CHLRE_05g234638v5 (amidophosphoribosyltransferase), Chlamydomonas reinhardtii

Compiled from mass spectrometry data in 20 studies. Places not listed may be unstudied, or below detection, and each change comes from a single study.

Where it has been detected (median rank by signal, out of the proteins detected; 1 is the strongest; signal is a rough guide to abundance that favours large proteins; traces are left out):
cultured cells — rank 630 of 2600 (18 studies, middle half 540 to 700)

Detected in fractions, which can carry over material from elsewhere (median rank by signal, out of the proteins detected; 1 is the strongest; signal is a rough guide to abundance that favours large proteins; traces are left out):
cultured cells, membranes — rank 180 of 1800 (1 study)

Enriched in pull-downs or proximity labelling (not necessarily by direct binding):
anti-HA pull-downs of plastid ribosomes (uL5c-HA) from Chlamydomonas reinhardtii CC-1690 cells vs anti-HA pull-downs from Chlamydomonas reinhardtii CC-1690 cells without HA-tagged protein; uL5c-HA pull-down vs untagged control, both after 15 min at 40 °C: 22× (n=3)